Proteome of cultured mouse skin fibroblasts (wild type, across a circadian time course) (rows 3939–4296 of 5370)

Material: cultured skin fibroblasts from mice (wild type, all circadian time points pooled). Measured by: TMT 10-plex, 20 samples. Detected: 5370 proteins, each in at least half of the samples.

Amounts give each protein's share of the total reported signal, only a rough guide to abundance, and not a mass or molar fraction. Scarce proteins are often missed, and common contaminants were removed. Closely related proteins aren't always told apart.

| Symbol | Protein | Share (ppm) | Found in |
| --- | --- | --- | --- |
| Dhx57 | Putative ATP-dependent RNA helicase DHX57 | 20 | 20/20 |
| Bcl10 | B-cell lymphoma/leukemia 10 | 20 | 20/20 |
| Utp20 | Small subunit processome component 20 homolog | 20 | 20/20 |
| Sar1b | Small COPII coat GTPase SAR1B | 20 | 20/20 |
| Polr2i | DNA-directed RNA polymerase II subunit RPB9 | 20 | 10/20 |
| Il16 | Pro-interleukin-16 | 20 | 20/20 |
| Rdh14 | Retinol dehydrogenase 14 | 20 | 20/20 |
| Fryl | Protein Fryl | 20 | 20/20 |
| Mtmr2 | Phosphatidylinositol-3,5-bisphosphate 3-phosphatase MTMR2 | 20 | 20/20 |
| Igfbp7 | Insulin-like growth factor-binding protein 7 | 20 | 20/20 |
| Tp53bp2 | Apoptosis-stimulating of p53 protein 2 | 20 | 20/20 |
| Rusf1 | RUS family member 1 | 20 | 20/20 |
| Ier3ip1 | Immediate early response 3-interacting protein 1 | 20 | 20/20 |
| Kmt2d | Histone-lysine N-methyltransferase 2D | 20 | 20/20 |
| Col5a3 | Collagen type V alpha 3 chain | 20 | 20/20 |
| Opa3 | Optic atrophy 3 protein homolog | 20 | 10/20 |
| Sap30bp | SAP30-binding protein | 20 | 20/20 |
| Gabarapl1 | Gamma-aminobutyric acid receptor-associated protein-like 1 | 20 | 20/20 |
| Taf9 | Transcription initiation factor TFIID subunit 9 | 20 | 20/20 |
| Srgap1/Srgap3 | SLIT-ROBO Rho GTPase-activating protein 1 | 20 | 20/20 |
| Ccnd2 | G1/S-specific cyclin-D2 | 20 | 20/20 |
| Ms4a4d | Membrane-spanning 4-domains subfamily A member 4D | 20 | 20/20 |
| Hdgfl3 | Hepatoma-derived growth factor-related protein 3 | 20 | 20/20 |
| Mcc | MCG4620, isoform CRA_b | 20 | 20/20 |
| Fam50a | Protein FAM50A | 20 | 20/20 |
| Stag1 | Cohesin subunit SA-1 | 20 | 20/20 |
| Slirp | SRA stem-loop-interacting RNA-binding protein, mitochondrial | 20 | 20/20 |
| Atxn1 | Ataxin-1 | 20 | 20/20 |
| Lbh | Protein LBH | 20 | 20/20 |
| Prc1 | Protein regulator of cytokinesis 1 | 20 | 20/20 |
| Pycr1 | Pyrroline-5-carboxylate reductase 1, mitochondrial | 20 | 20/20 |
| Aatf | Protein AATF | 20 | 20/20 |
| Rgl3 | Ral guanine nucleotide dissociation stimulator-like 3 | 20 | 20/20 |
| H1-1 | Histone H1.1 | 20 | 20/20 |
| Ythdf3 | YTH domain-containing family protein 3 | 19 | 20/20 |
| Armh3 | Armadillo-like helical domain-containing protein 3 | 19 | 20/20 |
| Capn5 | Calpain-5 | 19 | 20/20 |
| Dse | Dermatan-sulfate epimerase | 19 | 20/20 |
| Wwox | WW domain-containing oxidoreductase | 19 | 20/20 |
| Plcb4 | Phosphoinositide phospholipase C | 19 | 20/20 |
| Slc25a51 | Mitochondrial nicotinamide adenine dinucleotide transporter SLC25A51 | 19 | 20/20 |
| Snx17 | Sorting nexin-17 | 19 | 20/20 |
| Znf280d | Zinc finger protein 280D | 19 | 20/20 |
| Mocs3 | Adenylyltransferase and sulfurtransferase MOCS3 | 19 | 20/20 |
| Abcc3 | ATP-binding cassette sub-family C member 3 | 19 | 10/20 |
| Aqr | RNA helicase aquarius | 19 | 20/20 |
| Rbpms | RNA-binding protein with multiple splicing | 19 | 20/20 |
| Cutc | Copper homeostasis protein cutC homolog | 19 | 20/20 |
| Hsd11b1 | 11-beta-hydroxysteroid dehydrogenase 1 | 19 | 20/20 |
| Acot13 | Acyl-coenzyme A thioesterase 13 | 19 | 20/20 |
| Atl2 | Atlastin-2 | 19 | 20/20 |
| Hykk | Hydroxylysine kinase | 19 | 20/20 |
| Mgrn1 | E3 ubiquitin-protein ligase MGRN1 | 19 | 20/20 |
| Rab11fip5 | Rab11 family-interacting protein 5 | 19 | 20/20 |
| Tdrd7 | Tudor domain-containing protein 7 | 19 | 20/20 |
| Rnf20 | E3 ubiquitin-protein ligase BRE1A | 19 | 20/20 |
| Ttc21b | Tetratricopeptide repeat protein 21B | 19 | 20/20 |
| Mtif2 | Translation initiation factor IF-2, mitochondrial | 19 | 20/20 |
| Dcaf7 | DDB1- and CUL4-associated factor 7 | 19 | 20/20 |
| Rnf2 | E3 ubiquitin-protein ligase RING2 | 19 | 20/20 |
| Gstm4 | Glutathione S-transferase Mu 4 | 19 | 20/20 |
| Mrpl53 | Large ribosomal subunit protein mL53 | 19 | 10/20 |
| Mvb12a | Multivesicular body subunit 12A | 19 | 20/20 |
| Nek6 | Serine/threonine-protein kinase Nek6 | 19 | 20/20 |
| Pip4k2c | Phosphatidylinositol 5-phosphate 4-kinase type-2 gamma | 19 | 10/20 |
| Nubp2 | Cytosolic Fe-S cluster assembly factor NUBP2 | 19 | 20/20 |
| Saraf | Store-operated calcium entry-associated regulatory factor | 19 | 20/20 |
| Mfap2 | Microfibrillar-associated protein 2 | 19 | 20/20 |
| Med12 | Mediator of RNA polymerase II transcription subunit 12 | 19 | 20/20 |
| Ubr1 | E3 ubiquitin-protein ligase UBR1 | 19 | 20/20 |
| Vps8 | Vacuolar protein sorting-associated protein 8 homolog | 19 | 20/20 |
| Abca3/Abca17 | Phospholipid-transporting ATPase ABCA3 | 19 | 20/20 |
| Setd2 | Histone-lysine N-methyltransferase SETD2 | 19 | 20/20 |
| Eif2b4 | Translation initiation factor eIF2B subunit delta | 19 | 10/20 |
| Aplf | Aprataxin and PNK-like factor | 19 | 20/20 |
| Rnf135 | E3 ubiquitin-protein ligase RNF135 | 19 | 20/20 |
| Nudt7 | Peroxisomal coenzyme A diphosphatase NUDT7 | 19 | 10/20 |
| Tapbpl | Tapasin-related protein | 19 | 20/20 |
| Plpp1 | Phospholipid phosphatase 1 | 19 | 20/20 |
| Rab23 | Ras-related protein Rab-23 | 19 | 20/20 |
| Ppie | Peptidyl-prolyl cis-trans isomerase E | 19 | 20/20 |
| Ttc17 | Tetratricopeptide repeat protein 17 | 19 | 20/20 |
| Klhl9/Klhl13 | Kelch-like protein 9 | 19 | 20/20 |
| Rprd1a | Regulation of nuclear pre-mRNA domain-containing protein 1A | 19 | 20/20 |
| Psmf1 | Proteasome inhibitor PI31 subunit | 19 | 20/20 |
| Bcap29 | B-cell receptor-associated protein 29 | 19 | 10/20 |
| S100a16 | Protein S100-A16 | 19 | 20/20 |
| Arhgap28 | Rho GTPase-activating protein 28 | 19 | 20/20 |
| Ccny | Cyclin-Y | 19 | 20/20 |
| Tanc1 | Protein TANC1 | 19 | 20/20 |
| Pacsin3 | Protein kinase C and casein kinase II substrate protein 3 | 19 | 20/20 |
| Nelfa | Negative elongation factor A | 18 | 20/20 |
| Tram1 | Translocating chain-associated membrane protein 1 | 18 | 20/20 |
| Rabgap1l | Rab GTPase-activating protein 1-like | 18 | 20/20 |
| Hax1 | HCLS1-associated protein X-1 | 18 | 20/20 |
| Cacnb2/Cacnb3/Cacnb4 | Voltage-dependent L-type calcium channel subunit beta-2 | 18 | 20/20 |
| Uggt2 | Protein Uggt2 | 18 | 10/20 |
| Entpd4 | Ectonucleoside triphosphate diphosphohydrolase 4 | 18 | 20/20 |
| Csnk1g2/Csnk1g3 | Casein kinase I isoform gamma-2 | 18 | 20/20 |
| Mrps34 | Small ribosomal subunit protein mS34 | 18 | 20/20 |
| Dph6 | Diphthine--ammonia ligase | 18 | 20/20 |
| Idua | Alpha-L-iduronidase | 18 | 20/20 |
| Il6st | Interleukin-6 receptor subunit beta | 18 | 20/20 |
| Cnot4 | CCR4-NOT transcription complex subunit 4 | 18 | 20/20 |
| Bloc1s1 | Biogenesis of lysosome-related organelles complex 1 subunit 1 | 18 | 20/20 |
| Poglut2 | Protein O-glucosyltransferase 2 | 18 | 20/20 |
| Golga1 | Golgin subfamily A member 1 | 18 | 20/20 |
| Ndufb7 | NADH dehydrogenase [ubiquinone] 1 beta subcomplex subunit 7 | 18 | 20/20 |
| Rbbp5 | Retinoblastoma-binding protein 5 | 18 | 20/20 |
| Wdr44 | WD repeat-containing protein 44 | 18 | 20/20 |
| Aplp2 | Amyloid beta precursor like protein 2 | 18 | 20/20 |
| Adissp | Adipose-secreted signaling protein | 18 | 20/20 |
| Ate1 | Arginyl-tRNA--protein transferase 1 | 18 | 20/20 |
| Mios | GATOR2 complex protein MIOS | 18 | 20/20 |
| Slc7a1 | High affinity cationic amino acid transporter 1 | 18 | 20/20 |
| Bad | Bcl2-associated agonist of cell death | 18 | 20/20 |
| Frs2 | Fibroblast growth factor receptor substrate 2 | 18 | 20/20 |
| Virma | Protein virilizer homolog | 18 | 20/20 |
| Gdf10 | Growth/differentiation factor 10 | 18 | 20/20 |
| Srr | Serine racemase | 18 | 10/20 |
| Fgfr1 | Fibroblast growth factor receptor 1 | 18 | 20/20 |
| Pon1 | Serum paraoxonase/arylesterase 1 | 18 | 20/20 |
| Ppp2r5c | Serine/threonine-protein phosphatase 2A 56 kDa regulatory subunit gamma isoform | 18 | 20/20 |
| Top3b | DNA topoisomerase 3-beta-1 | 18 | 20/20 |
| Slc8a1 | Sodium/calcium exchanger 1 | 18 | 20/20 |
| Prkg1 | cGMP-dependent protein kinase 1 | 18 | 20/20 |
| Col4a5 | Col4a5 protein | 18 | 20/20 |
| Senp3 | Sentrin-specific protease 3 | 18 | 20/20 |
| Gosr2 | Golgi SNAP receptor complex member 2 | 18 | 20/20 |
| Smarcad1 | SWI/SNF-related matrix-associated actin-dependent regulator of chromatin subfamily A containing DEAD/H box 1 | 18 | 20/20 |
| Tmem230 | Transmembrane protein 230 | 18 | 20/20 |
| Znf593 | Zinc finger protein 593 | 18 | 20/20 |
| Jund/Jun/Junb | Transcription factor JunD | 18 | 20/20 |
| Fam110c | Protein FAM110C | 18 | 20/20 |
| Mob2 | MOB kinase activator 2 | 18 | 20/20 |
| Ap1s1 | AP-1 complex subunit sigma-1A | 18 | 20/20 |
| Accs | 1-aminocyclopropane-1-carboxylate synthase-like protein 1 | 18 | 20/20 |
| Hdac8 | Histone deacetylase 8 | 18 | 20/20 |
| Pi4kb | Phosphatidylinositol 4-kinase beta | 18 | 20/20 |
| Dhx16 | DEAH (Asp-Glu-Ala-His) box polypeptide 16, isoform CRA_a | 18 | 20/20 |
| Dhrs13 | Dehydrogenase/reductase SDR family member 13 | 18 | 20/20 |
| Mrpl10 | Large ribosomal subunit protein uL10m | 18 | 20/20 |
| Plcl1 | Inactive phospholipase C-like protein 1 | 18 | 20/20 |
| Mgll | Monoglyceride lipase | 18 | 20/20 |
| Clec3b | Tetranectin | 18 | 20/20 |
| Wdr75 | WD repeat-containing protein 75 | 18 | 20/20 |
| Mark3 | MAP/microtubule affinity-regulating kinase 3 | 18 | 20/20 |
| Stx16 | Syntaxin-16 | 18 | 20/20 |
| Mlkl | Mixed lineage kinase domain-like protein | 18 | 20/20 |
| Zdhhc5 | Palmitoyltransferase ZDHHC5 | 17 | 20/20 |
| Rab22a | Ras-related protein Rab-22A | 17 | 20/20 |
| Pkd2 | Polycystin-2 | 17 | 20/20 |
| Pdlim4 | PDZ and LIM domain protein 4 | 17 | 20/20 |
| Mrpl32 | Large ribosomal subunit protein bL32m | 17 | 20/20 |
| Dapk3 | Death-associated protein kinase 3 | 17 | 20/20 |
| Dcakd | Dephospho-CoA kinase domain-containing protein | 17 | 20/20 |
| Ndufaf7 | Protein arginine methyltransferase NDUFAF7, mitochondrial | 17 | 20/20 |
| Traf2 | TNF receptor-associated factor 2 | 17 | 20/20 |
| Adamtsl1 | ADAMTS-like protein 1 | 17 | 20/20 |
| Irak3 | Interleukin-1 receptor-associated kinase 3 | 17 | 20/20 |
| Akap11 | Protein Akap11 | 17 | 20/20 |
| Agfg2 | Arf-GAP domain and FG repeat-containing protein 2 | 17 | 20/20 |
| Ftsj3 | pre-rRNA 2'-O-ribose RNA methyltransferase FTSJ3 | 17 | 20/20 |
| Mea1 | Male-enhanced antigen 1 | 17 | 20/20 |
| Extl3 | Exostosin-like 3 | 17 | 20/20 |
| Pgam5 | Serine/threonine-protein phosphatase PGAM5, mitochondrial | 17 | 20/20 |
| Gnptg | N-acetylglucosamine-1-phosphotransferase subunit gamma | 17 | 20/20 |
| Prpf39 | Pre-mRNA-processing factor 39 | 17 | 20/20 |
| Ccdc88a | Girdin | 17 | 20/20 |
| Tor1a | Torsin-1A | 17 | 20/20 |
| Usp38 | Ubiquitin carboxyl-terminal hydrolase 38 | 17 | 20/20 |
| Samd4b | Protein Smaug homolog 2 | 17 | 20/20 |
| Pdzrn3 | E3 ubiquitin-protein ligase PDZRN3 | 17 | 20/20 |
| Ext2 | Exostosin-2 | 17 | 20/20 |
| Echdc2 | Enoyl-CoA hydratase domain-containing protein 2, mitochondrial | 17 | 20/20 |
| Cdkn2a | Cyclin-dependent kinase inhibitor 2A | 17 | 20/20 |
| Wdr70 | WD repeat-containing protein 70 | 17 | 20/20 |
| Pus7 | Pseudouridylate synthase 7 homolog | 17 | 20/20 |
| Tmem19 | Transmembrane protein 19 | 17 | 20/20 |
| Heatr5b | HEAT repeat-containing protein 5B | 17 | 20/20 |
| Ttc9c | Tetratricopeptide repeat protein 9C | 17 | 20/20 |
| Spats2 | Spermatogenesis-associated serine-rich protein 2 | 17 | 20/20 |
| Dnajc19 | Mitochondrial import inner membrane translocase subunit TIM14 | 17 | 20/20 |
| Gorasp1 | Golgi reassembly-stacking protein 1 | 17 | 20/20 |
| Cwc27 | Spliceosome-associated protein CWC27 homolog | 17 | 20/20 |
| Stim2 | Stromal interaction molecule 2 | 17 | 20/20 |
| Cdc42ep4 | Cdc42 effector protein 4 | 17 | 20/20 |
| Bloc1s2 | Biogenesis of lysosome-related organelles complex 1 subunit 2 | 17 | 10/20 |
| Eef1akmt2 | EEF1A lysine methyltransferase 2 | 17 | 20/20 |
| Elp4 | Elongator complex protein 4 | 17 | 20/20 |
| Brap | BRCA1-associated protein | 17 | 20/20 |
| Helz2 | 3'-5' exoribonuclease HELZ2 | 17 | 20/20 |
| Ubp1 | Upstream-binding protein 1 | 17 | 20/20 |
| Bcs1l | Mitochondrial chaperone BCS1 | 17 | 20/20 |
| Dop1b | Protein DOP1B | 17 | 10/20 |
| Pik3c2a | Phosphatidylinositol 4-phosphate 3-kinase C2 domain-containing subunit alpha | 17 | 10/20 |
| Kdm2a | Lysine-specific demethylase 2A | 17 | 20/20 |
| Lhpp | Phospholysine phosphohistidine inorganic pyrophosphate phosphatase | 17 | 20/20 |
| Pip5k1c | Phosphatidylinositol 4-phosphate 5-kinase type-1 gamma | 17 | 20/20 |
| Plxnb3 | Plexin-B3 | 17 | 20/20 |
| Hemk2 | Methyltransferase HEMK2 | 17 | 20/20 |
| Ddx56 | Probable ATP-dependent RNA helicase DDX56 | 17 | 20/20 |
| Slc25a46 | Mitochondrial outer membrane protein SLC25A46 | 17 | 20/20 |
| Arl2bp | ADP-ribosylation factor-like protein 2-binding protein | 17 | 20/20 |
| Rps19bp1 | Active regulator of SIRT1 | 17 | 20/20 |
| Wdr55 | WD repeat-containing protein 55 | 17 | 20/20 |
| Mrps2 | Small ribosomal subunit protein uS2m | 17 | 20/20 |
| Lamb2 | Laminin subunit beta-2 | 17 | 20/20 |
| Wdr81 | WD repeat-containing protein 81 | 17 | 20/20 |
| Slx9 | Ribosome biogenesis protein SLX9 homolog | 17 | 20/20 |
| Pbx1 | Pre-B-cell leukemia transcription factor 1 | 17 | 20/20 |
| Nhsl1 | NHS-like protein 1 | 17 | 20/20 |
| Brcc3 | Lys-63-specific deubiquitinase BRCC36 | 17 | 20/20 |
| Ntpcr | Cancer-related nucleoside-triphosphatase homolog | 17 | 20/20 |
| Sdc2 | Syndecan-2 | 17 | 10/20 |
| Trappc9 | Trafficking protein particle complex subunit 9 | 16 | 20/20 |
| Jcad | Junctional cadherin 5-associated protein | 16 | 20/20 |
| Isca2 | Iron-sulfur cluster assembly 2 homolog, mitochondrial | 16 | 20/20 |
| Acap3 | Protein Acap3 | 16 | 20/20 |
| Polr1c | DNA-directed RNA polymerases I and III subunit RPAC1 | 16 | 20/20 |
| Pold1 | DNA polymerase delta catalytic subunit | 16 | 20/20 |
| Smpd4 | Sphingomyelin phosphodiesterase 4 | 16 | 20/20 |
| Micu2 | Calcium uptake protein 2, mitochondrial | 16 | 20/20 |
| Ttc4 | Tetratricopeptide repeat protein 4 | 16 | 20/20 |
| Pfkfb2/Pfkfb4 | 6-phosphofructo-2-kinase/fructose-2,6-bisphosphatase 2 | 16 | 20/20 |
| Edem3 | ER degradation-enhancing alpha-mannosidase-like protein 3 | 16 | 20/20 |
| Sdc1 | Syndecan-1 | 16 | 20/20 |
| Rars2 | Probable arginine--tRNA ligase, mitochondrial | 16 | 20/20 |
| Mrpl9 | Large ribosomal subunit protein bL9m | 16 | 20/20 |
| Phip | PH-interacting protein | 16 | 10/20 |
| Rps6kb2 | Ribosomal protein S6 kinase beta-2 | 16 | 20/20 |
| Fntb | Protein farnesyltransferase subunit beta | 16 | 20/20 |
| Nubpl | Iron-sulfur cluster transfer protein NUBPL | 16 | 20/20 |
| Mgam | Maltase-glucoamylase | 16 | 10/20 |
| Vav2 | Guanine nucleotide exchange factor VAV2 | 16 | 20/20 |
| Pik3ca | Phosphatidylinositol 4,5-bisphosphate 3-kinase catalytic subunit alpha isoform | 16 | 20/20 |
| Ddx27 | Probable ATP-dependent RNA helicase DDX27 | 16 | 20/20 |
| Stambp | STAM-binding protein | 16 | 20/20 |
| Bcl2l1 | Bcl-2-like protein 1 | 16 | 10/20 |
| Polr1d | DNA-directed RNA polymerases I and III subunit RPAC2 | 16 | 20/20 |
| Ppp1r8 | Nuclear inhibitor of protein phosphatase 1 | 16 | 20/20 |
| Naa38 | N-alpha-acetyltransferase 38, NatC auxiliary subunit | 16 | 20/20 |
| Dcun1d5 | DCN1-like protein 5 | 16 | 20/20 |
| Mrps28 | Small ribosomal subunit protein bS1m | 16 | 20/20 |
| Nsun6 | tRNA (cytosine(72)-C(5))-methyltransferase NSUN6 | 16 | 20/20 |
| Morf4l2 | Mortality factor 4-like protein 2 | 16 | 10/20 |
| Cdk7 | Cyclin-dependent kinase 7 | 16 | 20/20 |
| Armc1 | Armadillo repeat-containing protein 1 | 16 | 20/20 |
| Tspo | Translocator protein | 16 | 20/20 |
| Selenos | Selenoprotein S | 16 | 20/20 |
| Arfgef1 | Brefeldin A-inhibited guanine nucleotide-exchange protein 1 | 16 | 20/20 |
| Dnaja4 | DnaJ homolog subfamily A member 4 | 16 | 20/20 |
| Kdelr3/Kdelr1 | ER lumen protein-retaining receptor 3 | 16 | 20/20 |
| Exoc3 | Exocyst complex component 3 | 16 | 20/20 |
| Mcat | Malonyl-CoA-acyl carrier protein transacylase, mitochondrial | 16 | 20/20 |
| Zc3h13 | Zinc finger CCCH domain-containing protein 13 | 16 | 10/20 |
| Tnfaip2 | Tumor necrosis factor alpha-induced protein 2 | 16 | 10/20 |
| Atp11a | Phospholipid-transporting ATPase IH | 16 | 20/20 |
| Nav1 | Neuron navigator 1 | 16 | 20/20 |
| Mrpl44 | Large ribosomal subunit protein mL44 | 16 | 20/20 |
| Ints5 | Integrator complex subunit 5 | 16 | 20/20 |
| Irs1 | Insulin receptor substrate 1 | 16 | 20/20 |
| Lmf1 | Lipase maturation factor 1 | 16 | 20/20 |
| N4bp1 | NEDD4-binding protein 1 | 16 | 20/20 |
| Man1a1 | Mannosyl-oligosaccharide 1,2-alpha-mannosidase IA | 16 | 10/20 |
| Znf622 | Cytoplasmic 60S subunit biogenesis factor ZNF622 | 16 | 20/20 |
| Wdr45b | WD repeat domain phosphoinositide-interacting protein 3 | 16 | 20/20 |
| Tspan31/Tspan13 | Tetraspanin-31 | 16 | 20/20 |
| Cryab | Alpha-crystallin B chain | 16 | 20/20 |
| Tars2 | Threonine--tRNA ligase, mitochondrial | 16 | 20/20 |
| Med29 | Mediator of RNA polymerase II transcription subunit 29 | 16 | 20/20 |
| Rprd2 | Regulation of nuclear pre-mRNA domain-containing protein 2 | 16 | 20/20 |
| Crlf3 | Cytokine receptor-like factor 3 | 16 | 20/20 |
| Wdr7 | WD repeat-containing protein 7 | 16 | 20/20 |
| Ces2e | Pyrethroid hydrolase Ces2e | 16 | 20/20 |
| Ten1 | CST complex subunit TEN1 | 16 | 20/20 |
| Ints10 | Integrator complex subunit 10 | 16 | 20/20 |
| Chlsn | Cholesin | 15 | 20/20 |
| Itch | E3 ubiquitin-protein ligase Itchy | 15 | 20/20 |
| Txnrd2 | Thioredoxin reductase 2, mitochondrial | 15 | 10/20 |
| Rab13 | Ras-related protein Rab-13 | 15 | 20/20 |
| Mnat1 | CDK-activating kinase assembly factor MAT1 | 15 | 20/20 |
| Setdb1 | Histone-lysine N-methyltransferase SETDB1 | 15 | 20/20 |
| Cebpz | CCAAT/enhancer-binding protein zeta | 15 | 20/20 |
| Cnnm3 | Metal transporter CNNM3 | 15 | 20/20 |
| Glt8d1 | Glycosyltransferase 8 domain-containing protein 1 | 15 | 20/20 |
| Chkb | Choline/ethanolamine kinase | 15 | 20/20 |
| Spryd7 | SPRY domain-containing protein 7 | 15 | 20/20 |
| Pacs2 | Phosphofurin acidic cluster sorting protein 2 | 15 | 10/20 |
| Paxbp1 | PAX3- and PAX7-binding protein 1 | 15 | 20/20 |
| Abitram | Protein Abitram | 15 | 20/20 |
| Mrps25 | Small ribosomal subunit protein mS25 | 15 | 20/20 |
| Tbc1d1 | TBC1 domain family member 1 | 15 | 20/20 |
| Clec2d/Clec2g | C-type lectin domain family 2 member D | 15 | 20/20 |
| Ralbp1 | RalA-binding protein 1 | 15 | 20/20 |
| Lpgat1 | Acyl-CoA:lysophosphatidylglycerol acyltransferase 1 | 15 | 20/20 |
| Ecd | Protein ecdysoneless homolog | 15 | 20/20 |
| Pus10 | tRNA pseudouridine synthase Pus10 | 15 | 10/20 |
| Abcb7 | Iron-sulfur clusters transporter ABCB7, mitochondrial | 15 | 20/20 |
| Tcp11l2 | T-complex protein 11-like protein 2 | 15 | 20/20 |
| Hgh1 | Protein HGH1 homolog | 15 | 20/20 |
| Mrps17 | Small ribosomal subunit protein uS17m | 15 | 20/20 |
| Tsc22d3 | TSC22 domain family protein 3 | 15 | 20/20 |
| Eef1akmt1 | EEF1A lysine methyltransferase 1 | 15 | 20/20 |
| Nudt16l1 | Tudor-interacting repair regulator protein | 15 | 20/20 |
| Ube2d1 | Ubiquitin-conjugating enzyme E2 D1 | 15 | 20/20 |
| Dpcd | Protein DPCD | 15 | 20/20 |
| Wwtr1 | WW domain-containing transcription regulator protein 1 | 15 | 20/20 |
| Swi5 | DNA repair protein SWI5 homolog | 15 | 20/20 |
| Tex2 | Testis-expressed protein 2 | 15 | 10/20 |
| Osbpl2 | Oxysterol-binding protein-related protein 2 | 15 | 20/20 |
| Fbxl8 | F-box/LRR-repeat protein 8 | 15 | 20/20 |
| Adam12 | Disintegrin and metalloproteinase domain-containing protein 12 | 15 | 10/20 |
| Braf | Serine/threonine-protein kinase B-raf | 15 | 10/20 |
| Mrps5 | Small ribosomal subunit protein uS5m | 15 | 20/20 |
| Thnsl2 | Threonine synthase-like 2 | 15 | 20/20 |
| Zc3h7a | Protein Zc3h7a | 15 | 20/20 |
| Gtf2a1 | Transcription initiation factor IIA subunit 1 | 15 | 20/20 |
| Osbpl8 | Oxysterol-binding protein-related protein 8 | 15 | 20/20 |
| Ppcdc | Phosphopantothenoylcysteine decarboxylase | 15 | 20/20 |
| Mycbp | c-Myc-binding protein | 15 | 20/20 |
| Ehmt2 | Histone-lysine N-methyltransferase EHMT2 | 15 | 10/20 |
| Zbtb7b | Zinc finger and BTB domain-containing protein 7B | 15 | 10/20 |
| Tbck | TBC domain-containing protein kinase-like protein | 15 | 10/20 |
| Ppp3cb | Serine/threonine-protein phosphatase 2B catalytic subunit beta isoform | 15 | 20/20 |
| Nvl | Nuclear valosin-containing protein-like | 15 | 20/20 |
| Rybp/Yaf2 | RING1 and YY1-binding protein | 15 | 10/20 |
| Ociad2 | OCIA domain-containing protein 2 | 15 | 20/20 |
| Scarf2 | Scavenger receptor class F member 2 | 15 | 10/20 |
| Mndal | Myeloid cell nuclear differentiation antigen-like protein | 15 | 20/20 |
| Atpaf1 | ATP synthase mitochondrial F1 complex assembly factor 1 | 15 | 10/20 |
| Sncg | Gamma-synuclein | 15 | 20/20 |
| Magi3 | Membrane-associated guanylate kinase, WW and PDZ domain-containing protein 3 | 15 | 20/20 |
| Gpsm2 | G-protein-signaling modulator 2 | 15 | 20/20 |
| Brd7 | Bromodomain-containing protein 7 | 15 | 10/20 |
| Mrps30 | Large ribosomal subunit protein mL65 | 15 | 20/20 |
| Fastkd2 | FAST kinase domain-containing protein 2, mitochondrial | 15 | 10/20 |
| Pcdh19 | Protocadherin-19 | 15 | 20/20 |
| Mrpl45 | Large ribosomal subunit protein mL45 | 14 | 20/20 |
| Kirrel1 | Kin of IRRE-like protein 1 | 14 | 20/20 |
| Usp25 | Ubiquitin carboxyl-terminal hydrolase 25 | 14 | 10/20 |
| Ppip5k2 | Inositol hexakisphosphate and diphosphoinositol-pentakisphosphate kinase 2 | 14 | 10/20 |
| Faim | Fas apoptotic inhibitory molecule 1 | 14 | 20/20 |
| Irak4 | Interleukin-1 receptor-associated kinase 4 | 14 | 10/20 |
| Emc4 | ER membrane protein complex subunit 4 | 14 | 20/20 |
| Vps37c | Vacuolar protein sorting-associated protein 37C | 14 | 20/20 |
| Ergic2 | Endoplasmic reticulum-Golgi intermediate compartment protein 2 | 14 | 20/20 |
| Mcm3ap | Germinal-center associated nuclear protein | 14 | 20/20 |
| Tbc1d24 | TBC1 domain family member 24 | 14 | 20/20 |
| Heatr6 | HEAT repeat-containing protein 6 | 14 | 20/20 |
| Gsdme | Gasdermin-E | 14 | 20/20 |
| Abhd6 | Monoacylglycerol lipase ABHD6 | 14 | 20/20 |
| Ndufa11 | NADH dehydrogenase [ubiquinone] 1 alpha subcomplex subunit 11 | 14 | 20/20 |
| Ift27 | Intraflagellar transport protein 27 homolog | 14 | 20/20 |
| Rpp14 | Ribonuclease P protein subunit p14 | 14 | 10/20 |
| Synj1 | Synaptojanin-1 | 14 | 20/20 |
| Btaf1 | Protein Btaf1 | 14 | 20/20 |
| Bmi1/Pcgf2 | Polycomb complex protein BMI-1 | 14 | 20/20 |